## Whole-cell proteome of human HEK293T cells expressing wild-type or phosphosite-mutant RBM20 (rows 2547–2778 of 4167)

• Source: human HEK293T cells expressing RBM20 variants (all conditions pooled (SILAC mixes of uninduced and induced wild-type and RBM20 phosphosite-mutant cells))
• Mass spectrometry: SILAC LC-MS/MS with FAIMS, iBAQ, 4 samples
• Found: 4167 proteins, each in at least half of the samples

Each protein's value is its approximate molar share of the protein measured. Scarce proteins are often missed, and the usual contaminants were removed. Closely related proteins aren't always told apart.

• TMA7B/TMA7 (Translation machinery-associated protein 7B) [A0A024R1R8] [15 ppm]
• DUSP12 (Dual specificity protein phosphatase 12) [Q9UNI6] [15 ppm]
• LZTFL1 (Leucine zipper transcription factor-like protein 1) [Q9NQ48] [15 ppm]
• POMK (Protein O-mannose kinase) [Q9H5K3] [15 ppm]
• UTP11 (Probable U3 small nucleolar RNA-associated protein 11) [Q9Y3A2] [15 ppm]
• CDCA8 (Borealin) [Q53HL2] [15 ppm, found in 3 of 4]
• LEMD3 (Inner nuclear membrane protein Man1) [Q9Y2U8] [15 ppm]
• RNASEH2C (Ribonuclease H2 subunit C) [Q8TDP1] [15 ppm, found in 2 of 4]
• GTF2H2C/GTF2H2 (General transcription factor IIH subunit 2-like protein) [Q6P1K8] [15 ppm]
• ACADSB (Short/branched chain specific acyl-CoA dehydrogenase, mitochondrial) [P45954] [15 ppm]
• LAMTOR3 (Ragulator complex protein LAMTOR3) [Q9UHA4] [15 ppm]
• SLX9 (Ribosome biogenesis protein SLX9 homolog) [Q9NSI2] [15 ppm, found in 2 of 4]
• SART1 (U4/U6.U5 tri-snRNP-associated protein 1) [O43290] [15 ppm]
• IRF2BP2 (Interferon regulatory factor 2-binding protein 2) [Q7Z5L9] [15 ppm]
• WDR75 (WD repeat-containing protein 75) [Q8IWA0] [15 ppm]
• PEX19 (Peroxisomal biogenesis factor 19) [P40855] [15 ppm]
• LRWD1 (Leucine-rich repeat and WD repeat-containing protein 1) [Q9UFC0] [15 ppm]
• RNMT (mRNA cap guanine-N(7) methyltransferase) [O43148] [15 ppm]
• METTL1 (tRNA (guanine-N(7)-)-methyltransferase) [Q9UBP6] [15 ppm]
• YME1L1 (ATP-dependent zinc metalloprotease YME1L1) [Q96TA2] [15 ppm]
• RPP38 (Ribonuclease P protein subunit p38) [P78345] [15 ppm, found in 3 of 4]
• PDPK1/PDPK2P (3-phosphoinositide-dependent protein kinase 1) [O15530] [15 ppm]
• PLCG1 (1-phosphatidylinositol 4,5-bisphosphate phosphodiesterase gamma-1) [P19174] [15 ppm]
• ARHGEF2 (Rho guanine nucleotide exchange factor 2) [Q92974] [15 ppm]
• PCCB (Propionyl-CoA carboxylase beta chain, mitochondrial) [P05166] [15 ppm]
• ILK (Scaffold protein ILK) [Q13418] [15 ppm]
• PELO (Protein pelota homolog) [Q9BRX2] [15 ppm]
• LMCD1 (LIM and cysteine-rich domains protein 1) [Q9NZU5] [15 ppm, found in 3 of 4]
• SEC24B (Protein transport protein Sec24B) [O95487] [15 ppm]
• SETD3 (Actin-histidine N-methyltransferase) [Q86TU7] [15 ppm]
• WRNIP1 (ATPase WRNIP1) [Q96S55] [15 ppm]
• TMTC3 (Protein O-mannosyl-transferase TMTC3) [Q6ZXV5] [15 ppm]
• TCAF1 (TRPM8 channel-associated factor 1) [Q9Y4C2] [15 ppm]
• GPHN (Gephyrin) [Q9NQX3] [15 ppm]
• PLOD3 (Multifunctional procollagen lysine hydroxylase and glycosyltransferase LH3) [O60568] [15 ppm]
• SLC4A1AP (Kanadaptin) [Q9BWU0] [15 ppm]
• SKA3 (Spindle and kinetochore-associated protein 3) [Q8IX90] [15 ppm]
• PRC1 (Protein regulator of cytokinesis 1) [O43663] [15 ppm]
• CFDP1 (Craniofacial development protein 1) [Q9UEE9] [15 ppm]
• RAB2B (Ras-related protein Rab-2B) [Q8WUD1] [15 ppm]
• GLB1L3 (Beta-galactosidase-1-like protein 3) [Q8NCI6] [15 ppm]
• SCPEP1 (Retinoid-inducible serine carboxypeptidase) [Q9HB40] [15 ppm]
• SMARCD1 (SWI/SNF-related matrix-associated actin-dependent regulator of chromatin subfamily D member 1) [Q96GM5] [15 ppm]
• NELFA (Negative elongation factor A) [Q9H3P2] [14 ppm]
• RIF1 (Telomere-associated protein RIF1) [Q5UIP0] [14 ppm]
• GCLC (Glutamate--cysteine ligase catalytic subunit) [P48506] [14 ppm]
• SMARCD2 (SWI/SNF-related matrix-associated actin-dependent regulator of chromatin subfamily D member 2) [Q92925] [14 ppm]
• PCM1 (Pericentriolar material 1 protein) [Q15154] [14 ppm]
• DHRS4/DHRS4L1 (Dehydrogenase/reductase SDR family member 4) [Q9BTZ2] [14 ppm]
• POP1 (Ribonucleases P/MRP protein subunit POP1) [Q99575] [14 ppm]
• PPP1R14B (Protein phosphatase 1 regulatory subunit 14B) [Q96C90] [14 ppm, found in 3 of 4]
• EPB41L3 (Band 4.1-like protein 3) [Q9Y2J2] [14 ppm]
• AFG3L2 (Mitochondrial inner membrane m-AAA protease component AFG3L2) [Q9Y4W6] [14 ppm]
• SUPV3L1 (ATP-dependent RNA helicase SUPV3L1, mitochondrial) [Q8IYB8] [14 ppm]
• MOV10 (Helicase MOV-10) [Q9HCE1] [14 ppm]
• ZC3H11A (Zinc finger CCCH domain-containing protein 11A) [O75152] [14 ppm]
• RING1 (E3 ubiquitin-protein ligase RING1) [Q06587] [14 ppm]
• EPB41 (Protein 4.1) [P11171] [14 ppm]
• PVR (Poliovirus receptor) [P15151] [14 ppm]
• REPS1 (RalBP1-associated Eps domain-containing protein 1) [Q96D71] [14 ppm]
• POGZ (Pogo transposable element with ZNF domain) [Q7Z3K3] [14 ppm]
• MYO1C (Unconventional myosin-Ic) [O00159] [14 ppm]
• REEP2 (Receptor expression-enhancing protein 2) [Q9BRK0] [14 ppm]
• RRBP1 (Ribosome-binding protein 1) [Q9P2E9] [14 ppm]
• RAP1GDS1 (Rap1 GTPase-GDP dissociation stimulator 1) [P52306] [14 ppm]
• SCRIB (Protein scribble homolog) [Q14160] [14 ppm]
• TMED5 (Transmembrane emp24 domain-containing protein 5) [Q9Y3A6] [14 ppm]
• AQR (RNA helicase aquarius) [O60306] [14 ppm]
• ANAPC7 (Anaphase-promoting complex subunit 7) [Q9UJX3] [14 ppm]
• DDX52 (Probable ATP-dependent RNA helicase DDX52) [Q9Y2R4] [14 ppm]
• PI4K2A (Phosphatidylinositol 4-kinase type 2-alpha) [Q9BTU6] [14 ppm]
• CWC22 (Pre-mRNA-splicing factor CWC22 homolog) [Q9HCG8] [14 ppm]
• SHPK (Sedoheptulokinase) [Q9UHJ6] [14 ppm]
• MT-ND1 (NADH-ubiquinone oxidoreductase chain 1) [P03886] [14 ppm, found in 2 of 4]
• MSI1 (RNA-binding protein Musashi homolog 1) [O43347] [14 ppm]
• NUP160 (Nuclear pore complex protein Nup160) [Q12769] [14 ppm]
• CCNB2 (G2/mitotic-specific cyclin-B2) [O95067] [14 ppm]
• EXOC1 (Exocyst complex component 1) [Q9NV70] [14 ppm]
• PRIM1 (DNA primase small subunit) [P49642] [14 ppm]
• UGT8 (2-hydroxyacylsphingosine 1-beta-galactosyltransferase) [Q16880] [14 ppm]
• ZYX (Zyxin) [Q15942] [14 ppm]
• RBM12B (RNA-binding protein 12B) [Q8IXT5] [14 ppm]
• TBL1XR1 (F-box-like/WD repeat-containing protein TBL1XR1) [Q9BZK7] [14 ppm]
• TRIP12 (E3 ubiquitin-protein ligase TRIP12) [Q14669] [14 ppm]
• RBM27 (RNA-binding protein 27) [Q9P2N5] [14 ppm]
• POLR3F (DNA-directed RNA polymerase III subunit RPC6) [Q9H1D9] [14 ppm, found in 3 of 4]
• SPC24 (Kinetochore protein Spc24) [Q8NBT2] [14 ppm]
• UFSP2 (Ufm1-specific protease 2) [Q9NUQ7] [14 ppm]
• SCO2 (Protein SCO2 homolog, mitochondrial) [O43819] [14 ppm]
• GFUS (GDP-L-fucose synthase) [Q13630] [14 ppm]
• SEC31A (Protein transport protein Sec31A) [O94979] [14 ppm]
• SLC7A5 (Large neutral amino acids transporter small subunit 1) [Q01650] [14 ppm, found in 3 of 4]
• UBXN4 (UBX domain-containing protein 4) [Q92575] [14 ppm, found in 3 of 4]
• CMSS1 (Protein CMSS1) [Q9BQ75] [14 ppm]
• ARRB2 (Beta-arrestin-2) [P32121] [14 ppm]
• STXBP3 (Syntaxin-binding protein 3) [O00186] [14 ppm]
• MRPL42 (Large ribosomal subunit protein mL42) [Q9Y6G3] [14 ppm]
• NUP214 (Nuclear pore complex protein Nup214) [P35658] [14 ppm]
• YJU2 (Splicing factor YJU2) [Q9BW85] [14 ppm]
• SCRN1 (Secernin-1) [Q12765] [14 ppm]
• PRKAA1 (5'-AMP-activated protein kinase catalytic subunit alpha-1) [Q13131] [14 ppm]
• HINT3 (Adenosine 5'-monophosphoramidase HINT3) [Q9NQE9] [14 ppm]
• DNAAF5 (Dynein axonemal assembly factor 5) [Q86Y56] [14 ppm]
• CUL4A (Cullin-4A) [Q13619] [14 ppm]
• ZW10 (Centromere/kinetochore protein zw10 homolog) [O43264] [14 ppm]
• TPBG (Trophoblast glycoprotein) [Q13641] [14 ppm, found in 3 of 4]
• DNAJB11 (DnaJ homolog subfamily B member 11) [Q9UBS4] [14 ppm]
• ELAVL2/ELAVL4 (ELAV-like protein 2) [Q12926] [13 ppm]
• PRKAR2B (cAMP-dependent protein kinase type II-beta regulatory subunit) [P31323] [13 ppm, found in 3 of 4]
• IWS1 (Protein IWS1 homolog) [Q96ST2] [13 ppm]
• CPT2 (Carnitine O-palmitoyltransferase 2, mitochondrial) [P23786] [13 ppm]
• CRYZL1 (Quinone oxidoreductase-like protein 1) [O95825] [13 ppm]
• TELO2 (Telomere length regulation protein TEL2 homolog) [Q9Y4R8] [13 ppm]
• NDUFAF3 (NADH dehydrogenase [ubiquinone] 1 alpha subcomplex assembly factor 3) [Q9BU61] [13 ppm, found in 3 of 4]
• STX4 (Syntaxin-4) [Q12846] [13 ppm]
• PPP6R3 (Serine/threonine-protein phosphatase 6 regulatory subunit 3) [Q5H9R7] [13 ppm]
• RBBP5 (Retinoblastoma-binding protein 5) [Q15291] [13 ppm]
• STX18 (Syntaxin-18) [Q9P2W9] [13 ppm]
• ZNF346 (Zinc finger protein 346) [Q9UL40] [13 ppm, found in 3 of 4]
• POMP (Proteasome maturation protein) [Q9Y244] [13 ppm, found in 3 of 4]
• SEPTIN3 (Neuronal-specific septin-3) [Q9UH03] [13 ppm]
• TPD52 (Tumor protein D52) [P55327] [13 ppm, found in 2 of 4]
• CMAS (N-acylneuraminate cytidylyltransferase) [Q8NFW8] [13 ppm]
• TTC5 (Tetratricopeptide repeat protein 5) [Q8N0Z6] [13 ppm]
• ARHGAP1 (Rho GTPase-activating protein 1) [Q07960] [13 ppm, found in 3 of 4]
• NFU1 (NFU1 iron-sulfur cluster scaffold homolog, mitochondrial) [Q9UMS0] [13 ppm]
• PRPF38B (Pre-mRNA-splicing factor 38B) [Q5VTL8] [13 ppm]
• UAP1L1 (UDP-N-acetylhexosamine pyrophosphorylase-like protein 1) [Q3KQV9] [13 ppm]
• AASS (Alpha-aminoadipic semialdehyde synthase, mitochondrial) [Q9UDR5] [13 ppm]
• ECSIT (Evolutionarily conserved signaling intermediate in Toll pathway, mitochondrial) [Q9BQ95] [13 ppm]
• ACAD9 (Complex I assembly factor ACAD9, mitochondrial) [Q9H845] [13 ppm]
• NT5C3B (7-methylguanosine phosphate-specific 5'-nucleotidase) [Q969T7] [13 ppm]
• DHTKD1 (2-oxoadipate dehydrogenase complex component E1) [Q96HY7] [13 ppm]
• DERL1 (Derlin-1) [Q9BUN8] [13 ppm, found in 2 of 4]
• TOR1B (Torsin-1B) [O14657] [13 ppm, found in 3 of 4]
• MICALL1 (MICAL-like protein 1) [Q8N3F8] [13 ppm]
• TOP2B (DNA topoisomerase 2-beta) [Q02880] [13 ppm]
• ERMP1 (Endoplasmic reticulum metallopeptidase 1) [Q7Z2K6] [13 ppm]
• PLBD2 (Putative phospholipase B-like 2) [Q8NHP8] [13 ppm]
• RUFY1 (RUN and FYVE domain-containing protein 1) [Q96T51] [13 ppm]
• STXBP1 (Syntaxin-binding protein 1) [P61764] [13 ppm]
• SNX9 (Sorting nexin-9) [Q9Y5X1] [13 ppm]
• OPA1 (Dynamin-like GTPase OPA1, mitochondrial) [O60313] [13 ppm]
• DNPEP (Aspartyl aminopeptidase) [Q9ULA0] [12 ppm]
• CPSF1 (Cleavage and polyadenylation specificity factor subunit 1) [Q10570] [12 ppm]
• PCBD1 (Pterin-4-alpha-carbinolamine dehydratase) [P61457] [12 ppm, found in 3 of 4]
• TACC3 (Transforming acidic coiled-coil-containing protein 3) [Q9Y6A5] [12 ppm]
• NCAPD3 (Condensin-2 complex subunit D3) [P42695] [12 ppm]
• LNPEP (Leucyl-cystinyl aminopeptidase) [Q9UIQ6] [12 ppm]
• EEA1 (Early endosome antigen 1) [Q15075] [12 ppm]
• PPT2 (Lysosomal thioesterase PPT2) [A0A0G2JH76] [12 ppm, found in 2 of 4]
• ASPSCR1 (Tether containing UBX domain for GLUT4) [Q9BZE9] [12 ppm]
• TMX3 (Protein disulfide-isomerase TMX3) [Q96JJ7] [12 ppm, found in 3 of 4]
• CHAMP1 (Chromosome alignment-maintaining phosphoprotein 1) [Q96JM3] [12 ppm]
• RAB3GAP1 (Rab3 GTPase-activating protein catalytic subunit) [Q15042] [12 ppm]
• ASH2L (Set1/Ash2 histone methyltransferase complex subunit ASH2) [Q9UBL3] [12 ppm]
• HACD2 (Very-long-chain (3R)-3-hydroxyacyl-CoA dehydratase 2) [Q6Y1H2] [12 ppm]
• DDB2 (DNA damage-binding protein 2) [Q92466] [12 ppm]
• LRRFIP1 (Leucine-rich repeat flightless-interacting protein 1) [Q32MZ4] [12 ppm]
• LGALSL (Galectin-related protein) [Q3ZCW2] [12 ppm]
• ARHGAP17 (Rho GTPase-activating protein 17) [Q68EM7] [12 ppm]
• LEO1 (RNA polymerase-associated protein LEO1) [Q8WVC0] [12 ppm]
• GEMIN8 (Gem-associated protein 8) [Q9NWZ8] [12 ppm, found in 2 of 4]
• NGDN (Neuroguidin) [Q8NEJ9] [12 ppm]
• RRAGC/RRAGD (Ras-related GTP-binding protein C) [Q9HB90] [12 ppm, found in 3 of 4]
• AKT2 (RAC-beta serine/threonine-protein kinase) [P31751] [12 ppm]
• DOHH (Deoxyhypusine hydroxylase) [Q9BU89] [12 ppm, found in 3 of 4]
• RAB11FIP1 (Rab11 family-interacting protein 1) [Q6WKZ4] [12 ppm]
• CNPY3 (Protein canopy homolog 3) [Q9BT09] [12 ppm, found in 3 of 4]
• HNRNPLL (Heterogeneous nuclear ribonucleoprotein L-like) [Q8WVV9] [12 ppm]
• HSPE1-MOB4 (10 kDa heat shock protein, mitochondrial) [S4R3N1] [12 ppm, found in 3 of 4]
• CORO1A (Coronin-1A) [P31146] [12 ppm]
• REXO4 (RNA exonuclease 4) [Q9GZR2] [12 ppm]
• HMGCL (Hydroxymethylglutaryl-CoA lyase, mitochondrial) [P35914] [12 ppm]
• MGMT (Methylated-DNA--protein-cysteine methyltransferase) [P16455] [12 ppm]
• NRM (Nurim) [Q8IXM6] [12 ppm]
• TOX4 (TOX high mobility group box family member 4) [O94842] [12 ppm, found in 3 of 4]
• CRNKL1 (Crooked neck-like protein 1) [Q9BZJ0] [12 ppm, found in 3 of 4]
• LCLAT1 (Lysocardiolipin acyltransferase 1) [Q6UWP7] [12 ppm]
• KIF23 (Kinesin-like protein KIF23) [Q02241] [12 ppm]
• SMG9 (Nonsense-mediated mRNA decay factor SMG9) [Q9H0W8] [12 ppm]
• NAA20 (N-alpha-acetyltransferase 20) [P61599] [12 ppm]
• SH3BGRL2 (SH3 domain-binding glutamic acid-rich-like protein 2) [Q9UJC5] [12 ppm, found in 2 of 4]
• MEPCE (7SK snRNA methylphosphate capping enzyme) [Q7L2J0] [12 ppm]
• MYLK (Myosin light chain kinase, smooth muscle) [Q15746] [12 ppm]
• RANBP9 (Ran-binding protein 9) [Q96S59] [12 ppm]
• RHOT1 (Mitochondrial Rho GTPase 1) [Q8IXI2] [12 ppm]
• RANGRF (Ran guanine nucleotide release factor) [Q9HD47] [12 ppm]
• EIF2D (Eukaryotic translation initiation factor 2D) [P41214] [12 ppm]
• OGFR (Opioid growth factor receptor) [Q9NZT2] [11 ppm]
• FUCA2 (Plasma alpha-L-fucosidase) [Q9BTY2] [11 ppm]
• HTRA2 (Serine protease HTRA2, mitochondrial) [O43464] [11 ppm, found in 3 of 4]
• PPM1A (Protein phosphatase 1A) [P35813] [11 ppm]
• NDE1/NDEL1 (Nuclear distribution protein nudE homolog 1) [Q9NXR1] [11 ppm]
• LGMN (Legumain) [Q99538] [11 ppm, found in 3 of 4]
• PTRHD1 (Putative peptidyl-tRNA hydrolase PTRHD1) [Q6GMV3] [11 ppm]
• ESYT2 (Extended synaptotagmin-2) [A0FGR8] [11 ppm]
• ULK3 (Serine/threonine-protein kinase ULK3) [Q6PHR2] [11 ppm]
• PLAA (Phospholipase A-2-activating protein) [Q9Y263] [11 ppm]
• ZCCHC3 (Zinc finger CCHC domain-containing protein 3) [Q9NUD5] [11 ppm]
• GK2 (Glycerol kinase 2) [Q14410] [11 ppm]
• HS2ST1 (Heparan sulfate 2-O-sulfotransferase 1) [Q7LGA3] [11 ppm]
• MTARC1 (Mitochondrial amidoxime-reducing component 1) [Q5VT66] [11 ppm]
• GBE1 (1,4-alpha-glucan-branching enzyme) [Q04446] [11 ppm]
• NUSAP1 (Nucleolar and spindle-associated protein 1) [Q9BXS6] [11 ppm]
• MEAK7 (MTOR-associated protein MEAK7) [Q6P9B6] [11 ppm, found in 3 of 4]
• INTS3 (Integrator complex subunit 3) [Q68E01] [11 ppm]
• DNAJC21 (DnaJ homolog subfamily C member 21) [Q5F1R6] [11 ppm]
• AKTIP (AKT-interacting protein) [Q9H8T0] [11 ppm, found in 3 of 4]
• NUDT1 (Oxidized purine nucleoside triphosphate hydrolase) [P36639] [11 ppm, found in 3 of 4]
• NDC80 (Kinetochore protein NDC80 homolog) [O14777] [11 ppm]
• WNK1 (Serine/threonine-protein kinase WNK1) [Q9H4A3] [11 ppm]
• CLGN (Calmegin) [O14967] [11 ppm]
• STRBP (Spermatid perinuclear RNA-binding protein) [Q96SI9] [11 ppm]
• SURF6 (Surfeit locus protein 6) [O75683] [11 ppm]
• ORC3 (Origin recognition complex subunit 3) [Q9UBD5] [11 ppm]
• PPP4R2 (Serine/threonine-protein phosphatase 4 regulatory subunit 2) [Q9NY27] [11 ppm]
• RTF1 (RNA polymerase-associated protein RTF1 homolog) [Q92541] [11 ppm]
• PRAF2 (PRA1 family protein 2) [O60831] [11 ppm, found in 2 of 4]
• AKAP17A (A-kinase anchor protein 17A) [Q02040] [11 ppm]
• ACSS1 (Acetyl-coenzyme A synthetase 2-like, mitochondrial) [Q9NUB1] [11 ppm]
• DHPS (Deoxyhypusine synthase) [P49366] [11 ppm, found in 3 of 4]
• PCYOX1L (Prenylcysteine oxidase 1-like) [Q8NBM8] [11 ppm]
• VPS45 (Vacuolar protein sorting-associated protein 45) [Q9NRW7] [11 ppm]
• IPO8 (Importin-8) [O15397] [11 ppm]
• CTSA (Lysosomal protective protein) [P10619] [11 ppm]
• EPM2AIP1 (EPM2A-interacting protein 1) [Q7L775] [11 ppm]
• NDC1 (Nucleoporin NDC1) [Q9BTX1] [11 ppm]
• WDR4 (tRNA (guanine-N(7)-)-methyltransferase non-catalytic subunit WDR4) [P57081] [11 ppm, found in 3 of 4]
• NDUFB11 (NADH dehydrogenase [ubiquinone] 1 beta subcomplex subunit 11, mitochondrial) [Q9NX14] [11 ppm]
• ACBD7 (Acyl-CoA-binding domain-containing protein 7) [Q8N6N7] [11 ppm, found in 2 of 4]
• VPS37B (Vacuolar protein sorting-associated protein 37B) [Q9H9H4] [11 ppm]